== EPN1 (ENTH domain-containing protein) in Felis catus ==

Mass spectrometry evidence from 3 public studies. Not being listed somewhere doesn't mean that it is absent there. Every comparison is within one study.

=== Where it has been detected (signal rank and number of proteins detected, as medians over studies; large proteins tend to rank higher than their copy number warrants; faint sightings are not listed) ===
- brain; #440 of 1300 (1 study)
- renal cortex; #1500 of 2600 (1 study)
- oocytes; #2100 of 3200 (1 study)